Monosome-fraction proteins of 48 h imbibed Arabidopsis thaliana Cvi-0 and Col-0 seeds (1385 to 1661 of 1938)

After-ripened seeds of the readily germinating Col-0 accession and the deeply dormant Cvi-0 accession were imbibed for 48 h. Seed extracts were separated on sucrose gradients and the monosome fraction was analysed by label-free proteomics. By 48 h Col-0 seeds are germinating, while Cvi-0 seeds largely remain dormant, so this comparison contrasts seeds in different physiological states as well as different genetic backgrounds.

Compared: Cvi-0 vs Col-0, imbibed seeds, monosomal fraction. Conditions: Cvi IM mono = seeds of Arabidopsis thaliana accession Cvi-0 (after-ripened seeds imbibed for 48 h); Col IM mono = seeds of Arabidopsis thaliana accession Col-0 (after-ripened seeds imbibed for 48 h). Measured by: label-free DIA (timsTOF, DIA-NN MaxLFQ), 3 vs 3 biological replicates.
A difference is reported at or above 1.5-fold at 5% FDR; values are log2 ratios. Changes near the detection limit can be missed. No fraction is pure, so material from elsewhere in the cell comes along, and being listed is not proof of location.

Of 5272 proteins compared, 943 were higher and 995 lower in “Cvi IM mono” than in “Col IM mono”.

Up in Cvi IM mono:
MJI6.21 (Cofactor-independent phosphoglycerate mutase): +1.3, 3/3 agree; MES6 (Putative methylesterase 6): +1.3, 3/3 agree; ALAAT1 (Alanine aminotransferase 1, mitochondrial): +1.3, 3/3 agree; At1g08050 (T6D22.13): +1.3, 3/3 agree; CYP23 (Peptidyl-prolyl cis-trans isomerase CYP23): +1.3, 3/3 agree; CSP2 (Cold shock protein 2): +1.3, 3/3 agree; MUF9.9 (Protein transport protein Sec61 subunit beta): +1.3, 3/3 agree; ARL8C (ADP-ribosylation factor-like protein 8c): +1.3, 3/3 agree; VAMP727 (Vesicle-associated membrane protein 727): +1.3, 3/3 agree.
PGI1 (Glucose-6-phosphate isomerase 1, chloroplastic): +1.3, 3/3 agree; UGT89C1 (Flavonol 7-O-rhamnosyltransferase): +1.3, 3/3 agree; T12E18_90 (AT3g54400/T12E18_90): +1.3, 3/3 agree; APSE (Alpha-galactosidase): +1.2, 3/3 agree; ENODL14 (Early nodulin-like protein 14): +1.2, 3/3 agree; At1g64760 (Glucan endo-1,3-beta-glucosidase 8): +1.2, 3/3 agree; MWD9.26 (Alpha/beta-Hydrolases superfamily protein): +1.2, 3/3 agree; At4g01130 (GDSL esterase/lipase At4g01130): +1.2, 3/3 agree; CYP71B7/CYP71B28 (Cytochrome P450 71B7): +1.2, 3/3 agree.
At3g58600 (Adaptin ear-binding coat-associated protein 1 NECAP-1): +1.2, 3/3 agree; ACCT2 (Acetyl-CoA acetyltransferase 2): +1.2, 3/3 agree; GDPDL4 (Glycerophosphodiester phosphodiesterase GDPDL4): +1.2, 3/3 agree; SKIP16 (F-box protein SKIP16): +1.2, 3/3 agree; At1g01500 (Uncharacterized protein At1g01500): +1.2, 3/3 agree; SYP52 (Syntaxin-52): +1.2, 3/3 agree; At2g19940 (Probable N-acetyl-gamma-glutamyl-phosphate reductase, chloroplastic): +1.2, 3/3 agree; MMN10.21 (K-stimulated pyrophosphate-energized sodium pump protein): +1.2, 3/3 agree; OEP162 (Outer envelope pore protein 16-2, chloroplastic): +1.2, 3/3 agree.
CYP71B5 (Cytochrome P450 71B5): +1.2, 3/3 agree; RTNLB13 (Reticulon-like protein B13): +1.2, 3/3 agree; BCE2 (Lipoamide acyltransferase component of branched-chain alpha-keto acid dehydrogenase complex, mitochondrial): +1.2, 3/3 agree; FLS1 (Flavonol synthase/flavanone 3-hydroxylase): +1.2, 3/3 agree; TMK3 (Receptor-like kinase TMK3): +1.2, 3/3 agree; At1g02370 (Pentatricopeptide repeat-containing protein At1g02370, mitochondrial): +1.2, 3/3 agree; PAD1 (Proteasome subunit alpha type-7-A): +1.2, 3/3 agree; At5g14590 (Isocitrate dehydrogenase [NADP], chloroplastic/mitochondrial): +1.2, 3/3 agree; MUA22.2 (Translocon-associated protein subunit beta): +1.2, 3/3 agree.
At4g16800 (Probable enoyl-CoA hydratase 2, mitochondrial): +1.2, 3/3 agree; At3g07680 (Transmembrane emp24 domain-containing protein p24beta2): +1.2, 3/3 agree; At5g07910 (Leucine-rich repeat (LRR) family protein): +1.2, 3/3 agree; HGO (Homogentisate 1,2-dioxygenase): +1.2, 3/3 agree; AGAL1 (Alpha-galactosidase 1): +1.2, 3/3 agree; SBT1.7 (Subtilisin-like protease SBT1.7): +1.2, 3/3 agree; LTA2 (Dihydrolipoyllysine-residue acetyltransferase component 4 of pyruvate dehydrogenase complex, chloroplastic): +1.2, 3/3 agree; PBG1 (Proteasome subunit beta type-4): +1.2, 3/3 agree; BGAL9 (Beta-galactosidase 9): +1.2, 3/3 agree.
At1g55980 (FAD/NAD(P)-binding oxidoreductase family protein): +1.2, 3/3 agree; UBA2 (Ubiquitin-activating enzyme E1 2): +1.2, 3/3 agree; UBC30 (Ubiquitin-conjugating enzyme E2 30): +1.2, 3/3 agree; TRX5 (Thioredoxin H5): +1.2, 3/3 agree; At4g20830 (Berberine bridge enzyme-like 19): +1.2, 3/3 agree; TIC55 (Protein TIC 55, chloroplastic): +1.2, 3/3 agree; ALG9 (Alpha-1,2-mannosyltransferase ALG9): +1.2, 3/3 agree; SDH2-3 (Succinate dehydrogenase [ubiquinone] iron-sulfur subunit 3, mitochondrial): +1.2, 3/3 agree; MRI1.6 (BNR/Asp-box repeat family protein): +1.2, 3/3 agree.
PER12 (Peroxidase 12): +1.2, 3/3 agree; UGT89B1 (Flavonol 3-O-glucosyltransferase UGT89B1): +1.2, 3/3 agree; At1g19530 (DNA polymerase epsilon catalytic subunit A): +1.2, 3/3 agree; PUR5 (Phosphoribosylformylglycinamidine cyclo-ligase, chloroplastic): +1.2, 3/3 agree; APA1 (Aspartic proteinase A1): +1.2, 3/3 agree; F13I12.50 (At3g47000): +1.2, 3/3 agree; At3g53970 (Probable proteasome inhibitor): +1.2, 3/3 agree; PME32 (Probable pectinesterase/pectinesterase inhibitor 32): +1.2, 3/3 agree; KING1 (SNF1-related protein kinase regulatory subunit gamma-1): +1.2, 3/3 agree.
SBP2 (Selenium-binding protein 2): +1.2, 3/3 agree; NASP (Tetratricopeptide repeat (TPR)-like superfamily protein): +1.2, 3/3 agree; T22K7_10 (Nicalin): +1.2, 3/3 agree; PUX1 (Plant UBX domain-containing protein 1): +1.2, 3/3 agree; GCS1 (Mannosyl-oligosaccharide glucosidase GCS1): +1.2, 3/3 agree; DEX1 (Protein DEFECTIVE IN EXINE FORMATION 1): +1.2, 3/3 agree; CPK4 (Calcium-dependent protein kinase 4): +1.2, 3/3 agree; At5g12960 (Proline-tRNA ligase (DUF1680)): +1.2, 3/3 agree; PUX5 (Plant UBX domain-containing protein 5): +1.2, 3/3 agree.
GLO4 (Peroxisomal (S)-2-hydroxyacid oxidase GLO4): +1.2, 3/3 agree; S-ACP-DES5 (Stearoyl-[acyl-carrier-protein] 9-desaturase 5, chloroplastic): +1.2, 3/3 agree; UCH3 (Ubiquitin carboxyl-terminal hydrolase 3): +1.2, 3/3 agree; HGL1 (Heteroglycan glucosidase 1): +1.2, 3/3 agree; ATS3 (Embryo-specific protein ATS3): +1.2, 3/3 agree; RGP5 (Probable UDP-arabinopyranose mutase 5): +1.2, 3/3 agree; At1g54780 (UPF0603 protein At1g54780, chloroplastic): +1.2, 3/3 agree; At2g38000 (Chaperone protein dnaJ-like protein): +1.2, 3/3 agree; SPPA (Serine protease SPPA, chloroplastic): +1.2, 3/3 agree.
At1g61065 (1,3-beta-glucan synthase component (DUF1218)): +1.2, 3/3 agree; At5g09390 (AT5g09390/T5E8_190): +1.2, 3/3 agree; FSD1 (Superoxide dismutase [Fe] 1, chloroplastic): +1.1, 3/3 agree; At3g51130 (PHAF1 protein At3g51130): +1.1, 3/3 agree; FKBP62 (Peptidyl-prolyl cis-trans isomerase FKBP62): +1.1, 3/3 agree; LIP5 (Protein HOMOLOG OF MAMMALIAN LYST-INTERACTING PROTEIN 5): +1.1, 3/3 agree; GLO3/GLO4 (Peroxisomal (S)-2-hydroxyacid oxidase GLO3): +1.1, 3/3 agree; SES1 (Nucleophosmin): +1.1, 3/3 agree; At5g25770 (Alpha/beta-Hydrolases superfamily protein): +1.1, 3/3 agree.
At4g29120 (Probable 3-hydroxyisobutyrate dehydrogenase-like 1, mitochondrial): +1.1, 3/3 agree; ETFB (Electron transfer flavoprotein subunit beta, mitochondrial): +1.1, 3/3 agree; PAC1 (Proteasome subunit alpha type-4-A): +1.1, 3/3 agree; KAB1 (Probable voltage-gated potassium channel subunit beta): +1.1, 3/3 agree; UBP14 (Ubiquitin carboxyl-terminal hydrolase 14): +1.1, 3/3 agree; LCAT3 (Phospholipase A(1) LCAT3): +1.1, 3/3 agree; At2g03430 (Ankyrin repeat family protein): +1.1, 3/3 agree; At5g11700 (Ephrin type-B receptor): +1.1, 3/3 agree; ChlADR2 (NADPH-dependent aldehyde reductase 2, chloroplastic): +1.1, 3/3 agree.
BSL1 (Serine/threonine-protein phosphatase BSL1): +1.1, 3/3 agree; GLXI-LIKE (At2g32090/F22D22.16): +1.1, 3/3 agree; GSTU19 (Glutathione S-transferase U19): +1.1, 3/3 agree; At5g67290 (FAD-dependent oxidoreductase family protein): +1.1, 3/3 agree; At3g54440 (beta-galactosidase): +1.1, 3/3 agree; AT2S3 (2S seed storage protein 3): +1.1, 3/3 agree; At5g58090 (Glucan endo-1,3-beta-glucosidase 6): +1.1, 3/3 agree; COAE (Dephospho-CoA kinase): +1.1, 3/3 agree; ITPK4 (Inositol 1,3,4-trisphosphate 5/6-kinase 4): +1.1, 3/3 agree.
PAE5 (Pectin acetylesterase 5): +1.1, 3/3 agree; At2g43780 (Cytochrome oxidase assembly protein): +1.1, 3/3 agree; FUC95A (Alpha-L-fucosidase 2): +1.1, 3/3 agree; T8M16_80 (AT3g56750/T8M16_80): +1.1, 3/3 agree; At2g21250 (NAD(P)-linked oxidoreductase superfamily protein): +1.1, 3/3 agree; PLP3 (Patatin-like protein 3): +1.1, 3/3 agree; At3g17940 (Aldose 1-epimerase): +1.1, 3/3 agree; PLR3 (Probable pinoresinol-lariciresinol reductase 3): +1.1, 3/3 agree; CSY4 (Citrate synthase 4, mitochondrial): +1.1, 3/3 agree.
PRXIIC/PRXIIB (Peroxiredoxin-2C): +1.1, 3/3 agree; PAD2/PAD1 (Proteasome subunit alpha type-7-B): +1.1, 3/3 agree; 2ODDC23.1 (Homoarginine-6-hydroxylase 2-ODD-C23.1): +1.1, 3/3 agree; STL2P (SEC12-like protein 2): +1.1, 3/3 agree; BXL4 (Beta-D-xylosidase 4): +1.1, 3/3 agree; At5g66090 (Cell wall integrity/stress response component): +1.1, 3/3 agree; RABB1C/RABB1B (Ras-related protein RABB1c): +1.1, 3/3 agree; ATSYTF (AT3g18370/MYF24_8): +1.1, 3/3 agree; At4g09670 (Uncharacterized oxidoreductase At4g09670): +1.1, 3/3 agree.
GAPB (Glyceraldehyde-3-phosphate dehydrogenase GAPB, chloroplastic): +1.1, 3/3 agree; UGE5 (UDP-glucose 4-epimerase 5): +1.1, 3/3 agree; D2HGDH (D-2-hydroxyglutarate dehydrogenase, mitochondrial): +1.1, 3/3 agree; KAT5 (3-ketoacyl-CoA thiolase 5, peroxisomal): +1.1, 3/3 agree; At4g02340 (soluble epoxide hydrolase): +1.1, 3/3 agree; HST1 (Protein HASTY 1): +1.1, 3/3 agree; APA2 (Aspartic proteinase A2): +1.1, 3/3 agree; IDH6 (Isocitrate dehydrogenase [NAD] catalytic subunit 6, mitochondrial): +1.1, 3/3 agree; At1g19130 (RmlC-like jelly roll fold protein): +1.1, 3/3 agree.
PBD2 (Proteasome subunit beta type-2-B): +1.1, 3/3 agree; ALKBH1C (DNA N(6)-methyladenine demethylase ALKBH1C): +1.1, 3/3 agree; GPX6 (Probable phospholipid hydroperoxide glutathione peroxidase 6, mitochondrial): +1.1, 3/3 agree; At1g67280 (Probable lactoylglutathione lyase, chloroplastic): +1.1, 3/3 agree.

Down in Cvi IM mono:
SYP71 (Syntaxin-71): -1.6, 3/3 agree; UGE1 (Bifunctional UDP-glucose 4-epimerase and UDP-xylose 4-epimerase 1): -1.6, 3/3 agree; DRP3A (Dynamin-related protein 3A): -1.6, 3/3 agree; At4g24100 (Protein kinase superfamily protein): -1.6, 2/2 agree; FAD6 (Omega-6 fatty acid desaturase, chloroplastic): -1.6, 3/3 agree; SRP19 (Signal recognition particle 19 kDa protein): -1.6, 3/3 agree; XXT5 (Probable xyloglucan 6-xylosyltransferase 5): -1.6, 3/3 agree; TRA1B (Phosphotransferases/inositol or phosphatidylinositol kinase): -1.5, 3/3 agree; At5g18470 (Curculin-like (Mannose-binding) lectin family protein): -1.5, 2/2 agree; At1g78850 (EP1-like glycoprotein 3): -1.5, 3/3 agree; ZEP (Zeaxanthin epoxidase, chloroplastic): -1.5, 3/3 agree; TMN9 (Transmembrane 9 superfamily member 9): -1.5, 3/3 agree; FER1 (Ferritin-1, chloroplastic): -1.5, 3/3 agree; PEX11E (Peroxisomal membrane protein 11E): -1.5, 3/3 agree; WLIM1 (LIM domain-containing protein WLIM1): -1.5, 2/2 agree; EMB1441 (Gb|AAF56406.1): -1.5, 3/3 agree; TMN2/TMN3 (Transmembrane 9 superfamily member 2): -1.5, 3/3 agree; ARP9 (Actin-related protein 9): -1.5, 3/3 agree; At2g34970 (Translation initiation factor eIF2B subunit epsilon): -1.5, 3/3 agree; RPSaA (Small ribosomal subunit protein uS2z): -1.5, 3/3 agree; SWA1 (Protein SLOW WALKER 1): -1.5, 3/3 agree; PEX11D (Peroxisomal membrane protein 11D): -1.5, 3/3 agree; CYP706A4 (Cytochrome P450, family 706, subfamily A, polypeptide 4): -1.5, 3/3 agree; RPT6B/RPT6A (26S proteasome regulatory subunit 8 homolog B): -1.5, 3/3 agree; MDAR2 (Monodehydroascorbate reductase 2): -1.5, 3/3 agree; PI4KA1 (Phosphatidylinositol 4-kinase alpha 1): -1.5, 3/3 agree; EDD1 (Glycine--tRNA ligase, chloroplastic/mitochondrial 2): -1.5, 3/3 agree; SWI3B (SWI/SNF complex subunit SWI3B): -1.5, 3/3 agree; UKL1 (Uridine/cytidine kinase UKL1, chloroplastic): -1.5, 3/3 agree.
At5g14430 (Probable methyltransferase PMT9): -1.5, 3/3 agree; RPS18A (Small ribosomal subunit protein uS13z/uS13y/uS13x): -1.5, 3/3 agree; PCP-LIKE (Small nuclear ribonucleoprotein E): -1.5, 3/3 agree; MIJ24.9 (Large ribosomal subunit protein mL53): -1.5, 3/3 agree; ESP4 (HEAT repeat-containing protein): -1.5, 3/3 agree; PME3 (Pectinesterase/pectinesterase inhibitor 3): -1.5, 3/3 agree; RH11 (DEAD-box ATP-dependent RNA helicase 11): -1.5, 3/3 agree; HMGA (HMG-Y-related protein A): -1.5, 3/3 agree; CYT1 (Mannose-1-phosphate guanylyltransferase 1): -1.5, 3/3 agree; SCPL42 (Serine carboxypeptidase-like 42): -1.5, 3/3 agree; FUT1 (Galactoside 2-alpha-L-fucosyltransferase): -1.5, 3/3 agree; PHOX3 (Protein PHOX3): -1.5, 3/3 agree; HEMB1 (Delta-aminolevulinic acid dehydratase 1, chloroplastic): -1.5, 3/3 agree; NRPD2 (DNA-directed RNA polymerases IV and V subunit 2): -1.5, 2/2 agree; RNR2A (Ribonucleoside-diphosphate reductase small chain A): -1.5, 3/3 agree; At3g07570 (Cytochrome b561 and DOMON domain-containing protein At3g07570): -1.5, 3/3 agree; At1g06760/At2g30620 (Histone H1.1): -1.5, 3/3 agree; At4g27270/FQR1 (Probable NAD(P)H dehydrogenase (quinone) FQR1-like 1): -1.5, 3/3 agree; At2g32600 (At2g32600/T26B15.16): -1.5, 3/3 agree; MXI22.1 (AT5g50310/MXI22_1): -1.5, 3/3 agree; OFUT39 (O-fucosyltransferase 39): -1.5, 3/3 agree; At3g47910 (Ubiquitin carboxyl-terminal hydrolase-related protein): -1.5, 3/3 agree; OMT1 (Flavone 3'-O-methyltransferase 1): -1.5, 3/3 agree; At5g13260 (Myosin): -1.5, 3/3 agree; ARP4 (Actin-related protein 4): -1.5, 3/3 agree; KEU (SNARE-interacting protein KEULE): -1.5, 3/3 agree; accD (Acetyl-coenzyme A carboxylase carboxyl transferase subunit beta, chloroplastic): -1.5, 3/3 agree; KIN12B (Kinesin-like protein KIN-12B): -1.5, 3/3 agree; IRX10L (Probable beta-1,4-xylosyltransferase IRX10L): -1.5, 3/3 agree.
MSR1 (Protein MANNAN SYNTHESIS-RELATED 1): -1.5, 3/3 agree; At1g26850 (Probable methyltransferase PMT2): -1.5, 3/3 agree; PAE12 (Pectin acetylesterase 12): -1.5, 3/3 agree; PP2AA1 (Serine/threonine-protein phosphatase 2A 65 kDa regulatory subunit A alpha isoform): -1.5, 3/3 agree; RD21A (Cysteine proteinase RD21A): -1.5, 3/3 agree; At3g57940 (RNA cytidine acetyltransferase 2): -1.5, 3/3 agree; CCP1 (AT2G34560 protein): -1.4, 3/3 agree; VAMP724 (Vesicle-associated membrane protein 724): -1.4, 3/3 agree; B''BETA/B''GAMMA (Serine/threonine protein phosphatase 2A regulatory subunit B''beta): -1.4, 3/3 agree; SETH5 (Transducin family protein / WD-40 repeat family protein): -1.4, 2/2 agree; AHP3 (Histidine-containing phosphotransfer protein 3): -1.4, 3/3 agree; HEXO2 (Beta-hexosaminidase 2): -1.4, 3/3 agree; TIF3H1 (Eukaryotic translation initiation factor 3 subunit H): -1.4, 3/3 agree; RPL7AB (Large ribosomal subunit protein eL8y): -1.4, 3/3 agree; RSA1 (Protein SHORT ROOT IN SALT MEDIUM 1): -1.4, 3/3 agree; At2g20490 (H/ACA ribonucleoprotein complex subunit 3-like protein): -1.4, 3/3 agree; At2g03270 (DNA helicase): -1.4, 3/3 agree; At1g29470 (Probable methyltransferase PMT24): -1.4, 3/3 agree; NOT1 (Transcription regulator): -1.4, 3/3 agree; SYNO (Asparagine--tRNA ligase, chloroplastic/mitochondrial): -1.4, 3/3 agree; UPL3 (E3 ubiquitin-protein ligase UPL3): -1.4, 3/3 agree; At3g45190 (SIT4 phosphatase-associated family protein): -1.4, 3/3 agree; SPS1 (Sucrose-phosphate synthase 1): -1.4, 3/3 agree; At2g34300 (Probable methyltransferase PMT25): -1.4, 3/3 agree; APG3 (Peptide chain release factor APG3, chloroplastic): -1.4, 3/3 agree; At3g12860 (Nucleolar protein 56): -1.4, 3/3 agree; ARP7 (Actin-related protein 7): -1.4, 3/3 agree; PAP4 (Probable plastid-lipid-associated protein 4, chloroplastic): -1.4, 3/3 agree; NOT3 (Transcription regulator NOT2/NOT3/NOT5 family protein): -1.4, 3/3 agree.
TIG (Trigger factor-like protein TIG, Chloroplastic): -1.4, 3/3 agree; NOP56 (Nucleolar protein 56): -1.4, 3/3 agree; At1g15480 (Pentatricopeptide repeat-containing protein At1g15480, mitochondrial): -1.4, 3/3 agree; KU70 (ATP-dependent DNA helicase 2 subunit KU70): -1.4, 3/3 agree; SUR1 (S-alkyl-thiohydroximate lyase SUR1): -1.4, 3/3 agree; At5g25590 (DNA ligase (DUF630 and DUF632)): -1.4, 3/3 agree; RH16 (DEAD-box ATP-dependent RNA helicase 16): -1.4, 3/3 agree; CARA (Carbamoyl phosphate synthase small chain, chloroplastic): -1.4, 3/3 agree; RID1 (Pre-mRNA-splicing factor ATP-dependent RNA helicase DEAH10): -1.4, 3/3 agree; AIR9 (187-kDa microtubule-associated protein AIR9): -1.4, 3/3 agree; MAN7 (Mannan endo-1,4-beta-mannosidase 7): -1.4, 3/3 agree; AXS1 (UDP-D-apiose/UDP-D-xylose synthase 1): -1.4, 3/3 agree; CLPP5 (ATP-dependent Clp protease proteolytic subunit 5, chloroplastic): -1.4, 3/3 agree; At1g09910 (rhamnogalacturonan endolyase): -1.4, 3/3 agree; MCM7 (DNA replication licensing factor MCM7): -1.4, 2/2 agree; ICME (Isoprenylcysteine alpha-carbonyl methylesterase ICME): -1.4, 3/3 agree; MDN1 (Midasin): -1.4, 3/3 agree; CYP18-2 (Peptidyl-prolyl cis-trans isomerase CYP18-2): -1.4, 3/3 agree; FIE (Polycomb group protein FERTILIZATION-INDEPENDENT ENDOSPERM): -1.4, 2/2 agree; ENO3 (Cytosolic enolase 3): -1.4, 3/3 agree; EMB514 (Protein EMBRYO DEFECTIVE 514): -1.4, 3/3 agree; TPS7 (Probable alpha,alpha-trehalose-phosphate synthase [UDP-forming] 7): -1.4, 3/3 agree; RPT1B/RPT1A (26S proteasome regulatory subunit 7 homolog B): -1.4, 3/3 agree; MXC9.20 (At5g12240): -1.4, 3/3 agree; GAUT7 (Probable galacturonosyltransferase 7): -1.4, 3/3 agree; COBL7 (COBRA-like protein 7): -1.4, 3/3 agree; RH36 (DEAD-box ATP-dependent RNA helicase 36): -1.4, 3/3 agree; At3g14220 (GDSL esterase/lipase At3g14220): -1.4, 3/3 agree; HSP70-3 (Heat shock 70 kDa protein 3): -1.4, 3/3 agree.
GAMMA-ADR (AP-1 complex subunit gamma-1): -1.4, 3/3 agree; GET3C (ATPase GET3C): -1.4, 3/3 agree; RNS2 (Ribonuclease 2): -1.4, 2/2 agree; MUR1 (GDP-mannose 4,6 dehydratase 2): -1.4, 3/3 agree; At2g40313 (Autophagy-like protein): -1.4, 3/3 agree; UPF1 (Regulator of nonsense transcripts 1 homolog): -1.3, 3/3 agree; GYRBC (DNA gyrase subunit B, chloroplastic): -1.3, 3/3 agree; UKL4 (Uridine kinase-like protein 4): -1.3, 3/3 agree; At4g38760 (Nucleoporin (DUF3414)): -1.3, 3/3 agree; TUBB7 (Tubulin beta-7 chain): -1.3, 3/3 agree; JAL20 (Jacalin-related lectin 20): -1.3, 3/3 agree; SYD (Chromatin structure-remodeling complex protein SYD): -1.3, 3/3 agree; DEK3 (DEK domain-containing chromatin-associated protein 3): -1.3, 3/3 agree; NAD-ME1 (NAD-dependent malic enzyme 1, mitochondrial): -1.3, 3/3 agree; TAF5 (Transcription initiation factor TFIID subunit 5): -1.3, 3/3 agree; At3g02650 (Small ribosomal subunit protein mS80 (rPPR6)): -1.3, 3/3 agree; MBS2 (Protein METHYLENE BLUE SENSITIVITY 2): -1.3, 3/3 agree; ARL8A (ADP-ribosylation factor-like protein 8a): -1.3, 3/3 agree; P4H5 (Prolyl 4-hydroxylase 5): -1.3, 2/2 agree; PMDH1 (Malate dehydrogenase 1, peroxisomal): -1.3, 3/3 agree; CCR4-1 (Carbon catabolite repressor protein 4 homolog 1): -1.3, 3/3 agree; At1g24050 (At1g24050/T23E23_11): -1.3, 3/3 agree.